== Proteins in the insoluble pellet fraction of unstressed Saccharomyces cerevisiae grown at 25 °C [1-108 of 3265] ==

Yeast cells grown at 25 °C were lysed and separated into soluble and insoluble material. This is the insoluble pellet from unstressed cells. It serves as the baseline for judging which proteins aggregate or move into the pellet during heat stress.

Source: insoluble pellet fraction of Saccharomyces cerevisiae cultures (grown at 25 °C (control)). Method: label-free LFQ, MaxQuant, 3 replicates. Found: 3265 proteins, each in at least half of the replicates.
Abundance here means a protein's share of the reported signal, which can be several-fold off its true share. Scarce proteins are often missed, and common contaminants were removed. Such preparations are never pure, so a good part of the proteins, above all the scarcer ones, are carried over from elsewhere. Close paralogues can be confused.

{"Rank": 1, "Gene": "TEF1", "Name": "Elongation factor 1-alpha", "Abundance (%)": 4.6, "Known location": "cytoplasm and cytoskeleton"}
{"Rank": 2, "Gene": "PMA1/PMA2", "Name": "Plasma membrane ATPase 1", "Abundance (%)": 4.4, "Known location": "cell membrane"}
{"Rank": 3, "Gene": "ENO2", "Name": "Enolase 2", "Abundance (%)": 2.1, "Known location": "cytoplasm"}
{"Rank": 4, "Gene": "RPL4A", "Name": "Large ribosomal subunit protein uL4A", "Abundance (%)": 2, "Known location": "cytoplasm and nucleus"}
{"Rank": 5, "Gene": "TDH3", "Name": "Glyceraldehyde-3-phosphate dehydrogenase 3", "Abundance (%)": 2, "Known location": "cytoplasm and mitochondrion"}
{"Rank": 6, "Gene": "CDC19", "Name": "Pyruvate kinase 1", "Abundance (%)": 1.9, "Known location": ""}
{"Rank": 7, "Gene": "ADH1", "Name": "Alcohol dehydrogenase 1", "Abundance (%)": 1.8, "Known location": "cytoplasm"}
{"Rank": 8, "Gene": "YEF3", "Name": "Elongation factor 3A", "Abundance (%)": 1.8, "Known location": "cytoplasm and cytosol"}
{"Rank": 9, "Gene": "SSB2", "Name": "Ribosome-associated molecular chaperone SSB2", "Abundance (%)": 1.7, "Known location": "cytoplasm"}
{"Rank": 10, "Gene": "EFT1", "Name": "Elongation factor 2", "Abundance (%)": 1.4, "Known location": "cytoplasm"}
{"Rank": 11, "Gene": "HSC82", "Name": "ATP-dependent molecular chaperone HSC82", "Abundance (%)": 1.3, "Known location": "cytoplasm and mitochondrion"}
{"Rank": 12, "Gene": "PDC1", "Name": "Pyruvate decarboxylase isozyme 1", "Abundance (%)": 1.2, "Known location": "cytoplasm and nucleus"}
{"Rank": 13, "Gene": "SSA2", "Name": "Heat shock protein SSA2", "Abundance (%)": 1.2, "Known location": "cytoplasm and secreted"}
{"Rank": 14, "Gene": "PGK1", "Name": "Phosphoglycerate kinase", "Abundance (%)": 1.2, "Known location": "cytoplasm and mitochondrion"}
{"Rank": 15, "Gene": "RPS3", "Name": "Small ribosomal subunit protein uS3", "Abundance (%)": 0.98, "Known location": "cytoplasm"}
{"Rank": 16, "Gene": "TIF1", "Name": "ATP-dependent RNA helicase eIF4A", "Abundance (%)": 0.95, "Known location": "cytoplasm"}
{"Rank": 17, "Gene": "RPL9A", "Name": "Large ribosomal subunit protein uL6A", "Abundance (%)": 0.87, "Known location": "cytoplasm"}
{"Rank": 18, "Gene": "RPP0", "Name": "Large ribosomal subunit protein uL10", "Abundance (%)": 0.83, "Known location": "cytoplasm"}
{"Rank": 19, "Gene": "RPS8B/RPS8A", "Name": "Small ribosomal subunit protein eS8B", "Abundance (%)": 0.82, "Known location": "cytoplasm"}
{"Rank": 20, "Gene": "RPL20B/RPL20A", "Name": "Large ribosomal subunit protein eL20B", "Abundance (%)": 0.76, "Known location": "cytoplasm"}
{"Rank": 21, "Gene": "RPS18B/RPS18A", "Name": "Small ribosomal subunit protein uS13B", "Abundance (%)": 0.72, "Known location": "cytoplasm"}
{"Rank": 22, "Gene": "RPL3", "Name": "Large ribosomal subunit protein uL3", "Abundance (%)": 0.71, "Known location": "cytoplasm"}
{"Rank": 23, "Gene": "RPS1B", "Name": "Small ribosomal subunit protein eS1B", "Abundance (%)": 0.7, "Known location": "cytoplasm"}
{"Rank": 24, "Gene": "RPL2B/RPL2A", "Name": "Large ribosomal subunit protein uL2B", "Abundance (%)": 0.69, "Known location": "cytoplasm"}
{"Rank": 25, "Gene": "RPL17B", "Name": "Large ribosomal subunit protein uL22B", "Abundance (%)": 0.65, "Known location": "cytoplasm"}
{"Rank": 26, "Gene": "RPS6B/RPS6A", "Name": "Small ribosomal subunit protein eS6B", "Abundance (%)": 0.62, "Known location": "cytoplasm and nucleus"}
{"Rank": 27, "Gene": "FBA1", "Name": "Fructose-bisphosphate aldolase", "Abundance (%)": 0.62, "Known location": ""}
{"Rank": 28, "Gene": "URA2", "Name": "Multifunctional protein URA2", "Abundance (%)": 0.58, "Known location": "cytoplasm"}
{"Rank": 29, "Gene": "FAS2", "Name": "Fatty acid synthase subunit alpha", "Abundance (%)": 0.56, "Known location": ""}
{"Rank": 30, "Gene": "RPL21A", "Name": "Large ribosomal subunit protein eL21A", "Abundance (%)": 0.54, "Known location": "cytoplasm"}
{"Rank": 31, "Gene": "FAS1", "Name": "Fatty acid synthase subunit beta", "Abundance (%)": 0.52, "Known location": ""}
{"Rank": 32, "Gene": "RPL15A", "Name": "Large ribosomal subunit protein eL15A", "Abundance (%)": 0.51, "Known location": "cytoplasm"}
{"Rank": 33, "Gene": "RPL19B/RPL19A", "Name": "Large ribosomal subunit protein eL19", "Abundance (%)": 0.51, "Known location": "cytoplasm"}
{"Rank": 34, "Gene": "RPS5", "Name": "Small ribosomal subunit protein uS7", "Abundance (%)": 0.5, "Known location": "cytoplasm"}
{"Rank": 35, "Gene": "FKS1", "Name": "1,3-beta-glucan synthase component FKS1", "Abundance (%)": 0.49, "Known location": "mitochondrion and cell membrane"}
{"Rank": 36, "Gene": "RPL13B/RPL13A", "Name": "Large ribosomal subunit protein eL13B", "Abundance (%)": 0.48, "Known location": "cytoplasm"}
{"Rank": 37, "Gene": "RPS11B/RPS11A", "Name": "Small ribosomal subunit protein uS17B", "Abundance (%)": 0.47, "Known location": "cytoplasm"}
{"Rank": 38, "Gene": "RPL12B/RPL12A", "Name": "Large ribosomal subunit protein uL11B", "Abundance (%)": 0.47, "Known location": "cytoplasm"}
{"Rank": 39, "Gene": "RPS0A", "Name": "Small ribosomal subunit protein uS2A", "Abundance (%)": 0.45, "Known location": "cytoplasm"}
{"Rank": 40, "Gene": "RPS17B/RPS17A", "Name": "Small ribosomal subunit protein eS17B", "Abundance (%)": 0.45, "Known location": "cytoplasm"}
{"Rank": 41, "Gene": "RPS4B/RPS4A", "Name": "Small ribosomal subunit protein eS4B", "Abundance (%)": 0.44, "Known location": "cytoplasm"}
{"Rank": 42, "Gene": "RPS14B/RPS14A", "Name": "Small ribosomal subunit protein uS11B", "Abundance (%)": 0.43, "Known location": "cytoplasm and nucleus"}
{"Rank": 43, "Gene": "POR1", "Name": "Non-selective voltage-gated ion channel 1", "Abundance (%)": 0.41, "Known location": "mitochondrion"}
{"Rank": 44, "Gene": "RPL10", "Name": "Large ribosomal subunit protein uL16", "Abundance (%)": 0.38, "Known location": "cytoplasm"}
{"Rank": 45, "Gene": "RPL25", "Name": "Large ribosomal subunit protein uL23", "Abundance (%)": 0.38, "Known location": "cytoplasm"}
{"Rank": 46, "Gene": "ACC1", "Name": "Acetyl-CoA carboxylase", "Abundance (%)": 0.37, "Known location": "cytoplasm and endoplasmic reticulum"}
{"Rank": 47, "Gene": "RPL23B/RPL23A", "Name": "Large ribosomal subunit protein uL14B", "Abundance (%)": 0.37, "Known location": "cytoplasm"}
{"Rank": 48, "Gene": "RPS20", "Name": "Small ribosomal subunit protein uS10", "Abundance (%)": 0.37, "Known location": "cytoplasm"}
{"Rank": 49, "Gene": "ATP2", "Name": "ATP synthase subunit beta, mitochondrial", "Abundance (%)": 0.36, "Known location": "mitochondrion"}
{"Rank": 50, "Gene": "PET9", "Name": "ADP,ATP carrier protein 2", "Abundance (%)": 0.35, "Known location": "mitochondrion"}
{"Rank": 51, "Gene": "RPL30", "Name": "Large ribosomal subunit protein eL30", "Abundance (%)": 0.35, "Known location": "cytoplasm"}
{"Rank": 52, "Gene": "RPL6B", "Name": "Large ribosomal subunit protein eL6B", "Abundance (%)": 0.34, "Known location": "cytoplasm"}
{"Rank": 53, "Gene": "TY1B-OL", "Name": "Transposon Ty1-OL Gag-Pol polyprotein", "Abundance (%)": 0.34, "Known location": "cytoplasm and nucleus"}
{"Rank": 54, "Gene": "RPS26B/RPS26A", "Name": "Small ribosomal subunit protein eS26B", "Abundance (%)": 0.34, "Known location": "cytoplasm"}
{"Rank": 55, "Gene": "SSZ1", "Name": "Ribosome-associated complex subunit SSZ1", "Abundance (%)": 0.33, "Known location": "cytoplasm"}
{"Rank": 56, "Gene": "RPS24B/RPS24A", "Name": "Small ribosomal subunit protein eS24B", "Abundance (%)": 0.32, "Known location": "cytoplasm"}
{"Rank": 57, "Gene": "RPS27B/RPS27A", "Name": "Small ribosomal subunit protein eS27B", "Abundance (%)": 0.31, "Known location": "cytoplasm"}
{"Rank": 58, "Gene": "ALD6", "Name": "Magnesium-activated aldehyde dehydrogenase, cytosolic", "Abundance (%)": 0.31, "Known location": "cytoplasm"}
{"Rank": 59, "Gene": "RPS19B/RPS19A", "Name": "Small ribosomal subunit protein eS19B", "Abundance (%)": 0.31, "Known location": "cytoplasm"}
{"Rank": 60, "Gene": "RPS2", "Name": "Small ribosomal subunit protein uS5", "Abundance (%)": 0.31, "Known location": "cytoplasm and nucleus"}
{"Rank": 61, "Gene": "PAB1", "Name": "Polyadenylate-binding protein, cytoplasmic and nuclear", "Abundance (%)": 0.29, "Known location": "cytoplasm and nucleus"}
{"Rank": 62, "Gene": "RPS12", "Name": "Small ribosomal subunit protein eS12", "Abundance (%)": 0.29, "Known location": "cytoplasm"}
{"Rank": 63, "Gene": "RPL7B/RPL7A", "Name": "Large ribosomal subunit protein uL30B", "Abundance (%)": 0.29, "Known location": "cytoplasm"}
{"Rank": 64, "Gene": "PFK1", "Name": "ATP-dependent 6-phosphofructokinase subunit alpha", "Abundance (%)": 0.28, "Known location": "cytoplasm and mitochondrion"}
{"Rank": 65, "Gene": "SCP160", "Name": "Protein SCP160", "Abundance (%)": 0.28, "Known location": "endoplasmic reticulum and nucleus"}
{"Rank": 66, "Gene": "RPS16B/RPS16A", "Name": "Small ribosomal subunit protein uS9B", "Abundance (%)": 0.27, "Known location": "cytoplasm"}
{"Rank": 67, "Gene": "ACT1", "Name": "Actin", "Abundance (%)": 0.27, "Known location": "cytoplasm and cytoskeleton"}
{"Rank": 68, "Gene": "STM1", "Name": "Suppressor protein STM1", "Abundance (%)": 0.26, "Known location": "cytoplasm and nucleus"}
{"Rank": 69, "Gene": "MRH1", "Name": "Protein MRH1", "Abundance (%)": 0.26, "Known location": "cell membrane and mitochondrion"}
{"Rank": 70, "Gene": "ASC1", "Name": "Small ribosomal subunit protein RACK1", "Abundance (%)": 0.26, "Known location": "cytoplasm"}
{"Rank": 71, "Gene": "RPS22B/RPS22A", "Name": "Small ribosomal subunit protein uS8B", "Abundance (%)": 0.25, "Known location": "cytoplasm"}
{"Rank": 72, "Gene": "KAP123", "Name": "Importin subunit beta-4", "Abundance (%)": 0.25, "Known location": "cytoplasm and nucleus"}
{"Rank": 73, "Gene": "HYP2", "Name": "Eukaryotic translation initiation factor 5A-1", "Abundance (%)": 0.25, "Known location": "cytoplasm"}
{"Rank": 74, "Gene": "TEF4", "Name": "Elongation factor 1-gamma 2", "Abundance (%)": 0.25, "Known location": "cytoplasm"}
{"Rank": 75, "Gene": "RPL31A", "Name": "Large ribosomal subunit protein eL31A", "Abundance (%)": 0.25, "Known location": "cytoplasm"}
{"Rank": 76, "Gene": "GCN1", "Name": "eIF-2-alpha kinase activator GCN1", "Abundance (%)": 0.24, "Known location": "cytoplasm"}
{"Rank": 77, "Gene": "RPL28", "Name": "Large ribosomal subunit protein uL15", "Abundance (%)": 0.24, "Known location": "cytoplasm"}
{"Rank": 78, "Gene": "RPL33A", "Name": "Large ribosomal subunit protein eL33A", "Abundance (%)": 0.24, "Known location": "cytoplasm"}
{"Rank": 79, "Gene": "VMA1", "Name": "V-type proton ATPase catalytic subunit A", "Abundance (%)": 0.24, "Known location": "vacuole"}
{"Rank": 80, "Gene": "GAS1", "Name": "1,3-beta-glucanosyltransferase GAS1", "Abundance (%)": 0.23, "Known location": "cell membrane and secreted"}
{"Rank": 81, "Gene": "RPL18B/RPL18A", "Name": "Large ribosomal subunit protein eL18B", "Abundance (%)": 0.23, "Known location": "cytoplasm"}
{"Rank": 82, "Gene": "RPL8B", "Name": "Large ribosomal subunit protein eL8B", "Abundance (%)": 0.23, "Known location": "cytoplasm"}
{"Rank": 83, "Gene": "EGD2", "Name": "Nascent polypeptide-associated complex subunit alpha", "Abundance (%)": 0.23, "Known location": "cytoplasm and nucleus"}
{"Rank": 84, "Gene": "RPS13", "Name": "Small ribosomal subunit protein uS15", "Abundance (%)": 0.22, "Known location": "cytoplasm"}
{"Rank": 85, "Gene": "RPL26B", "Name": "Large ribosomal subunit protein uL24B", "Abundance (%)": 0.21, "Known location": "cytoplasm"}
{"Rank": 86, "Gene": "TKL1", "Name": "Transketolase 1", "Abundance (%)": 0.21, "Known location": ""}
{"Rank": 87, "Gene": "RPL11B/RPL11A", "Name": "Large ribosomal subunit protein uL5B", "Abundance (%)": 0.21, "Known location": "cytoplasm and nucleus"}
{"Rank": 88, "Gene": "HSP60", "Name": "Heat shock protein 60, mitochondrial", "Abundance (%)": 0.21, "Known location": "mitochondrion"}
{"Rank": 89, "Gene": "HXT3", "Name": "Low-affinity glucose transporter HXT3", "Abundance (%)": 0.21, "Known location": "membrane"}
{"Rank": 90, "Gene": "RPL1B/RPL1A", "Name": "Large ribosomal subunit protein uL1B", "Abundance (%)": 0.21, "Known location": "cytoplasm"}
{"Rank": 91, "Gene": "PFK2", "Name": "ATP-dependent 6-phosphofructokinase subunit beta", "Abundance (%)": 0.21, "Known location": "cytoplasm and mitochondrion"}
{"Rank": 92, "Gene": "GPM1", "Name": "Phosphoglycerate mutase 1", "Abundance (%)": 0.2, "Known location": "cytoplasm and mitochondrion"}
{"Rank": 93, "Gene": "ATP1", "Name": "ATP synthase subunit alpha, mitochondrial", "Abundance (%)": 0.2, "Known location": "mitochondrion"}
{"Rank": 94, "Gene": "RPP2B", "Name": "Large ribosomal subunit protein P2B", "Abundance (%)": 0.19, "Known location": "cytoplasm"}
{"Rank": 95, "Gene": "VMA2", "Name": "V-type proton ATPase subunit B", "Abundance (%)": 0.19, "Known location": "vacuole"}
{"Rank": 96, "Gene": "IMD3", "Name": "Inosine-5'-monophosphate dehydrogenase 3", "Abundance (%)": 0.19, "Known location": "cytoplasm"}
{"Rank": 97, "Gene": "RPS7A", "Name": "Small ribosomal subunit protein eS7A", "Abundance (%)": 0.19, "Known location": "cytoplasm and nucleus"}
{"Rank": 98, "Gene": "NOP56", "Name": "Nucleolar protein 56", "Abundance (%)": 0.19, "Known location": "nucleus and nucleolus"}
{"Rank": 99, "Gene": "NEW1", "Name": "[NU+] prion formation protein 1", "Abundance (%)": 0.19, "Known location": "cytoplasm and nucleus"}
{"Rank": 100, "Gene": "SSE1", "Name": "Heat shock protein homolog SSE1", "Abundance (%)": 0.18, "Known location": "cytoplasm"}
{"Rank": 101, "Gene": "SSC1", "Name": "Import motor subunit, mitochondrial", "Abundance (%)": 0.18, "Known location": "mitochondrion"}
{"Rank": 102, "Gene": "RPS1A", "Name": "Small ribosomal subunit protein eS1A", "Abundance (%)": 0.18, "Known location": "cytoplasm"}
{"Rank": 103, "Gene": "SPF1", "Name": "Endoplasmic reticulum transmembrane helix translocase", "Abundance (%)": 0.18, "Known location": "endoplasmic reticulum"}
{"Rank": 104, "Gene": "RPS9B", "Name": "Small ribosomal subunit protein uS4B", "Abundance (%)": 0.18, "Known location": "cytoplasm and nucleus"}
{"Rank": 105, "Gene": "RRP5", "Name": "rRNA biogenesis protein RRP5", "Abundance (%)": 0.18, "Known location": "nucleus and nucleolus"}
{"Rank": 106, "Gene": "RPL5", "Name": "Large ribosomal subunit protein uL18", "Abundance (%)": 0.17, "Known location": "cytoplasm and nucleus"}
{"Rank": 107, "Gene": "RPL34A/RPL34B", "Name": "Large ribosomal subunit protein eL34A", "Abundance (%)": 0.17, "Known location": "cytoplasm"}
{"Rank": 108, "Gene": "CDC48", "Name": "Cell division control protein 48", "Abundance (%)": 0.17, "Known location": "microsome and endoplasmic reticulum"}

The pellet is rich in translation machinery (elongation factors TEF1, YEF3 and EFT1, and many ribosomal proteins) and membrane proteins such as PMA1, FKS1, POR1 and the ATP synthase. Abundant glycolytic enzymes are also present. It is therefore a crude insoluble fraction containing ribosomes and membranes, not only aggregated protein.